Title: Proteome of wild-type Chlamydomonas reinhardtii cells grown mixotrophically in TAP medium [1-221 of 1774]

Wild-type cells of the green alga Chlamydomonas reinhardtii were grown in TAP medium, which supplies acetate as an organic carbon source alongside light, so the cells grow mixotrophically. Cells were harvested in exponential growth and their total protein was extracted with phenol and profiled by label-free mass spectrometry. These cells serve as the reference for mutants lacking CTI1, a protein that binds the carboxyltransferase subunit of acetyl-CoA carboxylase and restrains the first step of fatty acid synthesis in the chloroplast.

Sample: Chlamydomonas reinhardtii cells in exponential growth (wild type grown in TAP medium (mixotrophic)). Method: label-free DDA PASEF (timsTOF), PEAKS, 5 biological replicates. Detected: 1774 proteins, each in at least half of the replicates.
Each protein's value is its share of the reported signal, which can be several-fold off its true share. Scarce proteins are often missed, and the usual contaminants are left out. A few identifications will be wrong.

rank	gene_or_accession	name	abundance (%)
1	CHLRE_06g263450v5	Elongation factor Tu, chloroplastic	3
2	PSBP	Oxygen-evolving enhancer protein 2, chloroplastic	1.7
3	CHLRE_09g396213v5	Uncharacterized protein	1.5
4	ALDCHL	Fructose-bisphosphate aldolase 1, chloroplastic	1.4
5	CHLRE_03g180750v5	5-methyltetrahydropteroyltriglutamate--homocysteine S-methyltransferase	1.3
6	GAPA	Glyceraldehyde-3-phosphate dehydrogenase A, chloroplastic	1.2
7	Cre16.g673650.t1.1		1.1
8	ATP2	ATP synthase subunit beta, mitochondrial	1.1
9	psaD	Photosystem I reaction center subunit II, chloroplastic	1.1
10	PETE	Plastocyanin, chloroplastic	0.94
11	CHLRE_11g467770v5	Phosphoglycerate kinase	0.88
12	Cre04.g232104.t1.1		0.86
13	CHLRE_12g516200v5	Elongation factor Tu, chloroplastic	0.84
14	Cre06.g257601.t1.2		0.84
15	CHLRE_01g042750v5	Aconitate hydratase, mitochondrial	0.83
16	CHLRE_03g204250v5	Adenosylhomocysteinase	0.78
17	Cre06.g307500.t1.1		0.78
18	Cre10.g452800.t1.2		0.73
19	Cre02.g116750.t2.1		0.72
20	TUBB1	Tubulin beta-1/beta-2 chain	0.71
21	CHLRE_02g080200v5	transketolase	0.68
22	CHLRE_11g476750v5	Ferredoxin--NADP reductase, chloroplastic	0.66
23	CHLRE_06g250100v5	Uncharacterized protein	0.66
24	CHLRE_12g483950v5	Malate dehydrogenase	0.64
25	CHLRE_08g372100v5	Uncharacterized protein	0.63
26	CHLRE_09g392350v5	RRM domain-containing protein	0.62
27	PSAF	Photosystem I reaction center subunit III, chloroplastic	0.62
28	Cre12.g548400.t1.2		0.6
29	TUBA1	Tubulin alpha-1 chain	0.57
30	Cre05.g248400.t1.2		0.55
31	PSBQ	Oxygen-evolving enhancer protein 3, chloroplastic	0.54
32	Cre02.g088200.t1.2		0.53
33	CHLRE_12g513200v5	phosphopyruvate hydratase	0.52
34	Cre03.g194850.t1.2		0.51
35	Cre01.g066917.t1.1		0.51
36	P52908	14-3-3-like protein	0.49
37	GBLP	Small ribosomal subunit protein RACK1	0.48
38	ATPC	ATP synthase gamma chain, chloroplastic	0.47
39	PRKA	Phosphoribulokinase, chloroplastic	0.46
40	Cre13.g565800.t1.2		0.42
41	CHLRE_03g185550v5	Sedoheptulose-1,7-bisphosphatase, chloroplastic	0.4
42	Cre03.g156900.t1.2		0.4
43	Cre06.g283050.t1.2		0.39
44	CHLRE_10g461050v5	H(+)-transporting two-sector ATPase	0.38
45	CHLRE_05g241950v5	Uncharacterized protein	0.38
46	CHLRE_12g520500v5	60S acidic ribosomal protein P0	0.37
47	CHLRE_04g222700v5	Elongation factor 3	0.37
48	ABT	ADP,ATP carrier protein	0.36
49	CHLRE_05g233050v5	Uncharacterized protein	0.36
50	CHLRE_08g358526v5	ADP,ATP carrier protein	0.36
51	CHLRE_06g308250v5	40S ribosomal protein S4	0.36
52	Q9STD3	Calreticulin	0.35
53	CHLRE_08g359350v5	Biotin carboxylase	0.34
54	CHLRE_09g397697v5	Large ribosomal subunit protein uL4 C-terminal domain-containing protein	0.31
55	METM	S-adenosylmethionine synthase	0.31
56	CHLRE_12g485800v5	AAA+ ATPase domain-containing protein	0.31
57	CHLRE_01g013700v5	Uncharacterized protein	0.31
58	CHLRE_17g720050v5	AAA+ ATPase domain-containing protein	0.3
59	CHLRE_09g386750v5	Histidine kinase/HSP90-like ATPase domain-containing protein	0.3
60	CHLRE_16g672650v5	Mitochondrial substrate carrier protein	0.3
61	Cre06.g257500.t1.2		0.3
62	CHLRE_08g358580v5	Carbamoyl phosphate synthase arginine-specific large chain, chloroplastic	0.3
63	Cre16.g664550.t1.2		0.3
64	CHLRE_09g416050v5	argininosuccinate synthase	0.3
65	Cre06.g278213.t1.1		0.29
66	CHLRE_13g577100v5	Acyl carrier protein	0.28
67	P53498	Actin	0.28
68	Cre10.g452050.t1.2		0.27
69	CHLRE_03g158900v5	Dihydrolipoamide acetyltransferase component of pyruvate dehydrogenase complex	0.27
70	CHLRE_04g223300v5	Uncharacterized protein	0.27
71	Cre12.g483700.t2.1		0.27
72	ATPD	ATP synthase delta chain, chloroplastic	0.27
73	CHLRE_06g282800v5	isocitrate lyase	0.27
74	CHLRE_07g344950v5	Chlorophyll a-b binding protein, chloroplastic	0.27
75	CHLRE_06g294950v5	Uncharacterized protein	0.26
76	Cre04.g229300.t1.1		0.26
77	CHLRE_12g509750v5	Uncharacterized protein	0.26
78	CHLRE_10g451950v5	Aminotransferase class I/classII large domain-containing protein	0.26
79	CHLRE_13g586300v5	peptidylprolyl isomerase	0.26
80	CHLRE_02g143050v5	Uncharacterized protein	0.26
81	CHLRE_02g114600v5	Peroxiredoxin	0.25
82	CHLRE_07g340350v5	Uncharacterized protein	0.25
83	Cre10.g425900.t1.2		0.25
84	Cre10.g436050.t1.2		0.24
85	Cre09.g410700.t1.2		0.24
86	PURA	Adenylosuccinate synthetase, chloroplastic	0.24
87	Cre11.g467573.t1.1		0.24
88	CHLRE_02g076350v5	Vacuolar proton pump subunit B	0.24
89	Cre07.g336950.t1.1		0.24
90	Cre16.g687900.t1.2		0.24
91	CHLRE_10g434750v5	Acetohydroxy-acid reductoisomerase	0.23
92	CHLRE_03g189800v5	peptidylprolyl isomerase	0.23
93	Cre01.g032300.t1.2		0.23
94	CHLRE_07g344400v5	Phosphoglycerate dehydrogenase	0.23
95	CHLRE_09g415550v5	Uncharacterized protein	0.22
96	CHLRE_12g523850v5	mitochondrial processing peptidase	0.22
97	CHLRE_03g193750v5	Aminomethyltransferase	0.22
98	CHLRE_01g002500v5	Uncharacterized protein	0.22
99	CHLRE_01g039300v5	Polyadenylate-binding protein	0.22
100	ATPF2	ATP synthase subunit b', chloroplastic	0.21
101	CHLRE_12g512300v5	Lipoxygenase	0.21
102	Cre06.g272650.t1.2		0.21
103	CHLRE_02g081050v5	Flagellar associated protein	0.21
104	CHLRE_14g630847v5	Uncharacterized protein	0.21
105	CHLRE_06g298650v5	RNA helicase	0.21
106	CHLRE_16g677000v5	Uncharacterized protein	0.21
107	CHLRE_02g106600v5	Small ribosomal subunit protein eS19	0.2
108	CHLRE_08g380250v5	CP12 domain-containing protein	0.2
109	CHLRE_02g076250v5	Elongation factor G, chloroplastic	0.2
110	CHLRE_01g002300v5	Peptidyl-prolyl cis-trans isomerase	0.2
111	CHLRE_07g338050v5	Uncharacterized protein	0.2
112	FAP	Fatty acid photodecarboxylase, chloroplastic	0.2
113	CHLRE_14g630100v5	60S ribosomal protein L13	0.2
114	CHLRE_04g214500v5	Isocitrate dehydrogenase [NADP]	0.2
115	RPS14	Small ribosomal subunit protein uS11	0.19
116	Cre06.g309100.t1.2		0.19
117	CHLREDRAFT_168484	Small ribosomal subunit protein eS1	0.19
118	CHLRE_02g113200v5	Glutamine synthetase	0.19
119	CHLRE_17g734200v5	Aminotransferase class I/classII large domain-containing protein	0.19
120	CHLRE_13g604650v5	Peptidase M24 domain-containing protein	0.18
121	CHLRE_07g325736v5	Plastid lipid-associated protein/fibrillin conserved domain-containing protein	0.18
122	CHLRE_10g451900v5	threonine synthase	0.18
123	CHLRE_03g172300v5	CR057 protein	0.18
124	CHLRE_12g510650v5	fructose-bisphosphatase	0.18
125	CHLRE_06g272950v5	Uncharacterized protein	0.18
126	CHLRE_02g093650v5	Uncharacterized protein	0.17
127	CHLRE_13g581600v5	Uncharacterized protein	0.17
128	CHLRE_12g534800v5	Glycine cleavage system P protein	0.17
129	CHLRE_04g231222v5	SRCR domain-containing protein	0.17
130	PSAH	Photosystem I reaction center subunit VI, chloroplastic	0.17
131	CHLREDRAFT_126059	Small ribosomal subunit protein uS2	0.17
132	CHLRE_03g149100v5	Citrate synthase	0.17
133	CHLRE_12g494050v5	Large ribosomal subunit protein uL6 alpha-beta domain-containing protein	0.17
134	CHLRE_09g411100v5	Plectin/eS10 N-terminal domain-containing protein	0.17
135	CHLRE_01g047750v5	60S ribosomal protein L18a	0.17
136	CHLRE_12g497300v5	Rhodanese domain-containing protein	0.17
137	CHLRE_06g272800v5	40S ribosomal protein S8	0.17
138	CHLRE_06g278210v5	phosphoglucomutase (alpha-D-glucose-1,6-bisphosphate-dependent)	0.17
139	CHLRE_08g359750v5	Uncharacterized protein	0.17
140	CHLRE_01g005150v5	Aminotransferase class V domain-containing protein	0.17
141	CHLRE_06g272050v5	phosphoglycerate mutase (2,3-diphosphoglycerate-independent)	0.17
142	ppa1	Soluble inorganic pyrophosphatase 1, chloroplastic	0.17
143	CHLRE_09g388467v5	Guanosine nucleotide diphosphate dissociation inhibitor	0.16
144	CHLRE_07g325746v5	60S ribosomal protein L38	0.16
145	Cre03.g144807.t1.1		0.16
146	CHLRE_06g269050v5	NAD(P)-binding domain-containing protein	0.16
147	CHLRE_01g050950v5	Geranylgeranyl diphosphate reductase, chloroplastic	0.16
148	CHLRE_06g293950v5	Serine hydroxymethyltransferase	0.16
149	CHLRE_03g175400v5	Glucose-6-phosphate isomerase	0.16
150	CHLRE_05g233800v5	Glycine--tRNA ligase	0.16
151	CHLRE_06g294650v5	alanine--glyoxylate transaminase	0.16
152	CHLRE_02g143250v5	Isopropylmalate dehydrogenase-like domain-containing protein	0.16
153	CHLRE_01g031100v5	PDZ domain-containing protein	0.16
154	CHLRE_12g517150v5	Uncharacterized protein	0.15
155	Cre08.g367500.t1.1		0.15
156	CHLRE_07g357850v5	Large ribosomal subunit protein eL22	0.15
157	PSAE	Photosystem I reaction center subunit IV, chloroplastic	0.15
158	CHLRE_12g537200v5	2-oxoglutarate dehydrogenase, mitochondrial	0.15
159	CHLRE_12g514050v5	glutamate synthase (ferredoxin)	0.15
160	CHLRE_09g407700v5	Uncharacterized protein	0.15
161	CHLRE_07g331550v5	Phosphoserine aminotransferase	0.15
162	CHLRE_13g583550v5	Chloroplast vesicle-inducing protein in plastids 1	0.15
163	CHLRE_02g088900v5	Ribosomal protein	0.15
164	CHLRE_12g498250v5	Uncharacterized protein	0.15
165	CHLRE_03g206600v5	dihydroxy-acid dehydratase	0.14
166	CHLRE_10g420750v5	Ribosomal protein eL8/eL30/eS12/Gadd45 domain-containing protein	0.14
167	CHLRE_01g020918v5	Peptidase M16C associated domain-containing protein	0.14
168	CHLRE_13g567950v5	Glucose-1-phosphate adenylyltransferase	0.14
169	CHLRE_17g703700v5	Succinate--CoA ligase [ADP-forming] subunit beta, mitochondrial	0.14
170	CHLRE_13g567600v5	Uncharacterized protein	0.14
171	CHLRE_01g054850v5	Uncharacterized protein	0.14
172	CHLRE_15g635850v5	F-ATPase gamma subunit	0.14
173	CHLRE_01g011000v5	Uncharacterized protein	0.13
174	Cre03.g188250.t1.2		0.13
175	CHLRE_01g039250v5	Small ribosomal subunit protein uS5	0.13
176	CHLRE_09g388726v5	Uncharacterized protein	0.13
177	CHLRE_02g102250v5	40S ribosomal protein S3	0.13
178	CHLRE_09g416150v5	Mitochondrial NADH:ubiquinone oxidoreductase 19 kDa subunit	0.13
179	CHLRE_02g145800v5	Malate dehydrogenase	0.13
180	CHLRE_09g389689v5	aspartate-semialdehyde dehydrogenase	0.13
181	CHLRE_12g537800v5	60S ribosomal protein L7	0.13
182	CHLRE_01g027000v5	Uncharacterized protein	0.13
183	CHLRE_06g269950v5	Uncharacterized protein	0.13
184	CHLRE_06g289550v5	Uncharacterized protein	0.13
185	CHLRE_06g263250v5	Uncharacterized protein	0.13
186	CHLRE_14g619133v5	Succinate dehydrogenase [ubiquinone] flavoprotein subunit, mitochondrial	0.13
187	CHLRE_12g528750v5	Uncharacterized protein	0.13
188	CHLRE_13g565850v5	Coatomer subunit alpha	0.13
189	CHLRE_07g340200v5	Uncharacterized protein	0.13
190	CHLRE_05g233900v5	Plant heme peroxidase family profile domain-containing protein	0.12
191	CHLRE_09g387726v5	Aspartate aminotransferase	0.12
192	CHLRE_18g749847v5	Dihydrolipoyl dehydrogenase	0.12
193	CHLRE_09g393200v5	Uncharacterized protein	0.12
194	CHLRE_14g621650v5	Malonyl-CoA:ACP transacylase (MAT) domain-containing protein	0.12
195	Cre09.g387171.t2.1		0.12
196	CHLRE_03g169400v5	UDP-glucuronate decarboxylase	0.12
197	PSAG	Photosystem I reaction center subunit V, chloroplastic	0.12
198	CHLRE_10g429100v5	proline--tRNA ligase	0.12
199	CHLRE_05g243800v5	Uncharacterized protein	0.12
200	CHLRE_07g353450v5	Acetyl-coenzyme A synthetase	0.12
201	CHLRE_10g417700v5	Uncharacterized protein	0.12
202	CHLRE_12g519100v5	acetyl-CoA carboxytransferase	0.12
203	CHLRE_06g273700v5	Photosystem II stability/assembly factor	0.12
204	CYC1	Cytochrome c	0.12
205	CHLRE_09g401886v5	Cytochrome c peroxidase, mitochondrial	0.12
206	CHLRE_04g214503v5	40S ribosomal protein S12	0.12
207	CHLRE_01g040000v5	Uncharacterized protein	0.12
208	CHLRE_12g552200v5	Alpha-1,4 glucan phosphorylase	0.12
209	CHLRE_09g400650v5	40S ribosomal protein S6	0.12
210	CHLRE_15g635600v5	NAC-A/B domain-containing protein	0.12
211	petC	Cytochrome b6-f complex iron-sulfur subunit, chloroplastic	0.12
212	CHLRE_02g081250v5	Uncharacterized protein	0.12
213	CHLRE_10g456200v5	40S ribosomal protein S24	0.11
214	CHLRE_13g573351v5	Small ribosomal subunit protein uS9c	0.11
215	CHLRE_01g034400v5	6-phosphogluconolactonase	0.11
216	CHLRE_09g394436v5	H(+)-exporting diphosphatase	0.11
217	CHLRE_09g416350v5	Uncharacterized protein	0.11
218	CHLRE_12g528000v5	CBS domain-containing protein	0.11
219	P04352	Calmodulin	0.11
220	CHLRE_02g099850v5	Pyruvate dehydrogenase E1 component subunit alpha	0.11
221	CHLRE_06g300700v5	NAD(P)-binding domain-containing protein	0.11

Photosynthetic and chloroplast proteins lead the list, including chloroplast elongation factor Tu, oxygen-evolving enhancer proteins, photosystem I subunits, plastocyanin, ferredoxin-NADP reductase and the Calvin cycle enzymes aldolase, GAPDH, phosphoglycerate kinase, transketolase, phosphoribulokinase and sedoheptulose-1,7-bisphosphatase. Methionine cycle enzymes (methionine synthase and adenosylhomocysteinase), mitochondrial ATP synthase beta and aconitase, and the flagellar and cytoskeletal tubulins also rank highly. Several abundant entries carry only gene-model identifiers or are uncharacterized, so some familiar proteins may be listed under unannotated names.